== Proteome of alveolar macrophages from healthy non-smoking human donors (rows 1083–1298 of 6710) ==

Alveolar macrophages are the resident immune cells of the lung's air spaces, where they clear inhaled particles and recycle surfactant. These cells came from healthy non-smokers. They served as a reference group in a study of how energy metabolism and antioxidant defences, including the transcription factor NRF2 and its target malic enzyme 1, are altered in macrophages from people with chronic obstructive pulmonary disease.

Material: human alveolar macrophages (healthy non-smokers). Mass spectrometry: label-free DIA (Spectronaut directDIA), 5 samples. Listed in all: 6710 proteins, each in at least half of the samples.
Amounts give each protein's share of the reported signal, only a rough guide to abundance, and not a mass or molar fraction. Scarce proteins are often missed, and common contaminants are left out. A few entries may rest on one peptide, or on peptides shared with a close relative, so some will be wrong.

gene,protein_id,description,amount (ppm)
DNAJC3,Q13217,DnaJ homolog subfamily C member 3,97
NUP93,Q8N1F7,Nuclear pore complex protein Nup93,96
DDX27,Q96GQ7,Probable ATP-dependent RNA helicase DDX27,96
HNRNPUL1,Q9BUJ2,Heterogeneous nuclear ribonucleoprotein U-like protein 1,96
SOD1,P00441,Superoxide dismutase [Cu-Zn],96
PARP14,Q460N5,Protein mono-ADP-ribosyltransferase PARP14,96
RER1,O15258,Protein RER1,95
DPP4,P27487,Dipeptidyl peptidase 4,95
VAV1,P15498,Proto-oncogene vav,95
PRPH,P41219,Peripherin,95
CISD2,Q8N5K1,CDGSH iron-sulfur domain-containing protein 2,95
TMX3,Q96JJ7,Protein disulfide-isomerase TMX3,95
ADAR,P55265,Double-stranded RNA-specific adenosine deaminase,95
APOD,P05090,Apolipoprotein D,94
RAP1A,P62834,Ras-related protein Rap-1A,94
MACF1,Q9UPN3,"Microtubule-actin cross-linking factor 1, isoforms 1/2/3/4/5",94
TM9SF3,Q9HD45,Transmembrane 9 superfamily member 3,94
BLVRB,P30043,Flavin reductase (NADPH),94
ALDH1B1,P30837,"Aldehyde dehydrogenase X, mitochondrial",94
PSMB8,P28062,Proteasome subunit beta type-8,94
HTT,P42858,Huntingtin,94
CORO2A,Q92828,Coronin-2A,94
MICAL1,Q8TDZ2,[F-actin]-monooxygenase MICAL1,94
MAPK1,P28482,Mitogen-activated protein kinase 1,93
SURF4,O15260,Surfeit locus protein 4,93
PLCB2,Q00722,"1-phosphatidylinositol 4,5-bisphosphate phosphodiesterase beta-2",93
C1QA,P02745,Complement C1q subcomponent subunit A,93
MARCO,Q9UEW3,Macrophage receptor MARCO,93
ARL8A,Q96BM9,ADP-ribosylation factor-like protein 8A,93
DYNC1LI1,Q9Y6G9,Cytoplasmic dynein 1 light intermediate chain 1,93
PSMA5,P28066,Proteasome subunit alpha type-5,93
SF3A1,Q15459,Splicing factor 3A subunit 1,93
CRAT,P43155,Carnitine O-acetyltransferase,92
P0DOX2,P0DOX2,Immunoglobulin alpha-2 heavy chain,92
PSMB3,P49720,Proteasome subunit beta type-3,92
GPCPD1,Q9NPB8,Glycerophosphocholine phosphodiesterase GPCPD1,92
PEX14,O75381,Peroxisomal membrane protein PEX14,92
EXOC4,Q96A65,Exocyst complex component 4,92
DNAJA1,P31689,DnaJ homolog subfamily A member 1,92
PEPD,P12955,Xaa-Pro dipeptidase,92
SCFD2,Q8WU76,Sec1 family domain-containing protein 2,92
MGST1,P10620,Microsomal glutathione S-transferase 1,92
MYH14,Q7Z406,Myosin-14,92
MME,P08473,Neprilysin,91
ITGAM,P11215,Integrin alpha-M,91
RAB4B,P61018,Ras-related protein Rab-4B,91
LARS1,Q9P2J5,"Leucine--tRNA ligase, cytoplasmic",91
CPNE3,O75131,Copine-3,91
ALYREF,Q86V81,THO complex subunit 4,90
SIDT2,Q8NBJ9,SID1 transmembrane family member 2,90
USP5,P45974,Ubiquitin carboxyl-terminal hydrolase 5,90
FDXR,P22570,"NADPH:adrenodoxin oxidoreductase, mitochondrial",90
MTCH1,Q9NZJ7,Mitochondrial carrier homolog 1,90
GAK,O14976,Cyclin-G-associated kinase,90
ESD,P10768,S-formylglutathione hydrolase,90
FKBP2,P26885,Peptidyl-prolyl cis-trans isomerase FKBP2,90
CDK5RAP3,Q96JB5,CDK5 regulatory subunit-associated protein 3,90
SNX1,Q13596,Sorting nexin-1,90
ABHD12,Q8N2K0,Lysophosphatidylserine lipase ABHD12,90
SEC24B,O95487,Protein transport protein Sec24B,89
APOE,P02649,Apolipoprotein E,89
HIBCH,Q6NVY1,"3-hydroxyisobutyryl-CoA hydrolase, mitochondrial",89
CYP20A1,Q6UW02,Cytochrome P450 20A1,89
RPL35,P42766,Large ribosomal subunit protein uL29,89
TAF15,Q92804,TATA-binding protein-associated factor 2N,89
PLCG2,P16885,"1-phosphatidylinositol 4,5-bisphosphate phosphodiesterase gamma-2",88
RUVBL1,Q9Y265,RuvB-like 1,88
PSMD12,O00232,26S proteasome non-ATPase regulatory subunit 12,88
DYNC1I2,Q13409,Cytoplasmic dynein 1 intermediate chain 2,88
SYPL1,Q16563,Synaptophysin-like protein 1,88
EWSR1,Q01844,RNA-binding protein EWS,88
PRKCD,Q05655,Protein kinase C delta type,88
ARRB2,P32121,Beta-arrestin-2,88
CORO1A,P31146,Coronin-1A,87
AP2S1,P53680,AP-2 complex subunit sigma,87
PNPO,Q9NVS9,Pyridoxine-5'-phosphate oxidase,87
SLC27A1,Q6PCB7,Long-chain fatty acid transport protein 1,87
SEC24C,P53992,Protein transport protein Sec24C,87
ATG7,O95352,Ubiquitin-like modifier-activating enzyme ATG7,87
PSMD13,Q9UNM6,26S proteasome non-ATPase regulatory subunit 13,86
MIA3,Q5JRA6,Transport and Golgi organization protein 1 homolog,86
MCCC1,Q96RQ3,"Methylcrotonoyl-CoA carboxylase subunit alpha, mitochondrial",86
EIF4G2,P78344,Eukaryotic translation initiation factor 4 gamma 2,86
ARHGEF1,Q92888,Rho guanine nucleotide exchange factor 1,86
DHRS1,Q96LJ7,Dehydrogenase/reductase SDR family member 1,86
UPP1,Q16831,Uridine phosphorylase 1,86
RPS28,P62857,Small ribosomal subunit protein eS28,86
FBP2,O00757,"Fructose-1,6-bisphosphatase isozyme 2",86
SLC12A9,Q9BXP2,Solute carrier family 12 member 9,86
ERMP1,Q7Z2K6,Endoplasmic reticulum metallopeptidase 1,86
THRAP3,Q9Y2W1,Thyroid hormone receptor-associated protein 3,86
NECAP2,Q9NVZ3,Adaptin ear-binding coat-associated protein 2,86
HM13,Q8TCT9,Signal peptide peptidase,85
DOK2,O60496,Docking protein 2,85
RPL36,Q9Y3U8,Large ribosomal subunit protein eL36,85
RUFY1,Q96T51,RUN and FYVE domain-containing protein 1,85
SNRNP70,P08621,U1 small nuclear ribonucleoprotein 70 kDa,85
SNRPD1,P62314,Small nuclear ribonucleoprotein Sm D1,85
RPL19,P84098,Large ribosomal subunit protein eL19,85
CMAS,Q8NFW8,N-acylneuraminate cytidylyltransferase,85
NUP205,Q92621,Nuclear pore complex protein Nup205,85
CDC37,Q16543,Hsp90 co-chaperone Cdc37,85
MYO1E,Q12965,Unconventional myosin-Ie,85
RPS26,P62854,Small ribosomal subunit protein eS26,85
A2M,P01023,Alpha-2-macroglobulin,85
WDR7,Q9Y4E6,WD repeat-containing protein 7,85
ARF4,P18085,ADP-ribosylation factor 4,85
ECI1,P42126,"Enoyl-CoA delta isomerase 1, mitochondrial",84
G3BP1,Q13283,Ras GTPase-activating protein-binding protein 1,84
RHOA,P61586,Transforming protein RhoA,84
CKAP5,Q14008,Cytoskeleton-associated protein 5,84
GLUL,P15104,Glutamine synthetase,84
SH3BGRL3,Q9H299,SH3 domain-binding glutamic acid-rich-like protein 3,84
PTPN12,Q05209,Tyrosine-protein phosphatase non-receptor type 12,84
RHOT1,Q8IXI2,Mitochondrial Rho GTPase 1,84
NDUFV2,P19404,"NADH dehydrogenase [ubiquinone] flavoprotein 2, mitochondrial",83
SERPINC1,P01008,Antithrombin-III,83
GOLIM4,O00461,Golgi integral membrane protein 4,83
STK10,O94804,Serine/threonine-protein kinase 10,83
SH3BP1,Q9Y3L3,SH3 domain-binding protein 1,83
GDI1,P31150,Rab GDP dissociation inhibitor alpha,83
BTK,Q06187,Tyrosine-protein kinase BTK,83
COPE,O14579,Coatomer subunit epsilon,83
PGM3,O95394,Phosphoacetylglucosamine mutase,83
IPO5,O00410,Importin-5,83
CD9,P21926,CD9 antigen,82
NHERF1,O14745,Na(+)/H(+) exchange regulatory cofactor NHE-RF1,82
VPS39,Q96JC1,Vam6/Vps39-like protein,82
FTSJ3,Q8IY81,pre-rRNA 2'-O-ribose RNA methyltransferase FTSJ3,82
KMO,O15229,Kynurenine 3-monooxygenase,82
UTRN,P46939,Utrophin,82
HDGF,P51858,Hepatoma-derived growth factor,82
F2,P00734,Prothrombin,81
GNPDA1,P46926,Glucosamine-6-phosphate deaminase 1,81
TPT1,P13693,Translationally-controlled tumor protein,81
PARP4,Q9UKK3,Protein mono-ADP-ribosyltransferase PARP4,81
WDFY1,Q8IWB7,WD repeat and FYVE domain-containing protein 1,81
TICAM2/TMED7,Q86XR7,TIR domain-containing adapter molecule 2,81
DDX21,Q9NR30,Nucleolar RNA helicase 2,81
RPS24,P62847,Small ribosomal subunit protein eS24,81
IGF2R,P11717,Cation-independent mannose-6-phosphate receptor,81
ABCD3,P28288,ATP-binding cassette sub-family D member 3,81
MAP2K1,Q02750,Dual specificity mitogen-activated protein kinase kinase 1,81
IDH3G,P51553,"Isocitrate dehydrogenase [NAD] subunit gamma, mitochondrial",81
TNS3,Q68CZ2,Tensin-3,80
GFAP,P14136,Glial fibrillary acidic protein,80
NOP58,Q9Y2X3,Nucleolar protein 58,80
PTPMT1,Q8WUK0,Phosphatidylglycerophosphatase and protein-tyrosine phosphatase 1,80
CSDE1,O75534,Cold shock domain-containing protein E1,80
GET3,O43681,ATPase GET3,80
P4HA1,P13674,Prolyl 4-hydroxylase subunit alpha-1,80
TMBIM1,Q969X1,Protein lifeguard 3,80
FUCA1,P04066,Tissue alpha-L-fucosidase,79
LYPLAL1,Q5VWZ2,Lysophospholipase-like protein 1,79
RPS21,P63220,Small ribosomal subunit protein eS21,79
DST,Q03001,Dystonin,79
PPP1R18,Q6NYC8,Phostensin,79
SKAP2,O75563,Src kinase-associated phosphoprotein 2,79
PDLIM5,Q96HC4,PDZ and LIM domain protein 5,79
CLTB,P09497,Clathrin light chain B,79
ACIN1,Q9UKV3,Apoptotic chromatin condensation inducer in the nucleus,79
CTSA,P10619,Lysosomal protective protein,79
GSPT1,P15170,Eukaryotic peptide chain release factor GTP-binding subunit ERF3A,79
DBT,P11182,"Lipoamide acyltransferase component of branched-chain alpha-keto acid dehydrogenase complex, mitochondrial",79
VPS33A,Q96AX1,Vacuolar protein sorting-associated protein 33A,79
ZFYVE26,Q68DK2,Zinc finger FYVE domain-containing protein 26,78
FCER1G,P30273,High affinity immunoglobulin epsilon receptor subunit gamma,78
CCDC93,Q567U6,Coiled-coil domain-containing protein 93,78
EIF3I,Q13347,Eukaryotic translation initiation factor 3 subunit I,78
MTA2,O94776,Metastasis-associated protein MTA2,77
CHD4,Q14839,Chromodomain-helicase-DNA-binding protein 4,77
MAN2A1,Q16706,Alpha-mannosidase 2,77
CLINT1,Q14677,Clathrin interactor 1,77
YARS1,P54577,"Tyrosine--tRNA ligase, cytoplasmic",77
WIPF1,O43516,WAS/WASL-interacting protein family member 1,77
NUP62,P37198,Nuclear pore glycoprotein p62,77
MECP2,P51608,Methyl-CpG-binding protein 2,77
SART3,Q15020,"Spliceosome associated factor 3, U4/U6 recycling protein",77
PSMB2,P49721,Proteasome subunit beta type-2,77
FKBP5,Q13451,Peptidyl-prolyl cis-trans isomerase FKBP5,76
NBAS,A2RRP1,NBAS subunit of NRZ tethering complex,76
HNRNPAB,Q99729,Heterogeneous nuclear ribonucleoprotein A/B,76
CLCC1,Q96S66,Chloride channel CLIC-like protein 1,76
ITIH2,P19823,Inter-alpha-trypsin inhibitor heavy chain H2,76
SUPT6H,Q7KZ85,Transcription elongation factor SPT6,76
EIF3D,O15371,Eukaryotic translation initiation factor 3 subunit D,76
DNAJA2,O60884,DnaJ homolog subfamily A member 2,76
ARHGAP18,Q8N392,Rho GTPase-activating protein 18,76
SEC23IP,Q9Y6Y8,SEC23-interacting protein,76
OSTF1,Q92882,Osteoclast-stimulating factor 1,76
RTRAF,Q9Y224,"RNA transcription, translation and transport factor protein",76
BPHL,Q86WA6,Serine hydrolase BPHL,76
PRKACB,P22694,cAMP-dependent protein kinase catalytic subunit beta,76
CAPRIN1,Q14444,Caprin-1,76
USP7,Q93009,Ubiquitin carboxyl-terminal hydrolase 7,75
NSDHL,Q15738,"Sterol-4-alpha-carboxylate 3-dehydrogenase, decarboxylating",75
NDUFA5,Q16718,NADH dehydrogenase [ubiquinone] 1 alpha subcomplex subunit 5,75
PSMD6,Q15008,26S proteasome non-ATPase regulatory subunit 6,75
LYPLA1,O75608,Acyl-protein thioesterase 1,75
BCAT2,O15382,"Branched-chain-amino-acid aminotransferase, mitochondrial",75
GRPEL1,Q9HAV7,"GrpE protein homolog 1, mitochondrial",75
DDX39B,Q13838,Spliceosome RNA helicase DDX39B,75
PMPCA,Q10713,Mitochondrial-processing peptidase subunit alpha,75
H2AX,P16104,Histone H2AX,75
TMEM14C,Q9P0S9,Transmembrane protein 14C,75
IL16,Q14005,Pro-interleukin-16,75
NDUFB10,O96000,NADH dehydrogenase [ubiquinone] 1 beta subcomplex subunit 10,74
VTI1B,Q9UEU0,Vesicle transport through interaction with t-SNAREs homolog 1B,74
SRPRB,Q9Y5M8,Signal recognition particle receptor subunit beta,74
CTNND1,O60716,Catenin delta-1,74
PTMA,P06454,Prothymosin alpha,74
ATL1,Q8WXF7,Atlastin-1,74
EIF2AK2,P19525,"Interferon-induced, double-stranded RNA-activated protein kinase",74
SIGLEC1,Q9BZZ2,Sialoadhesin,74
IDS,P22304,Iduronate 2-sulfatase,74
H1-3,P16402,Histone H1.3,74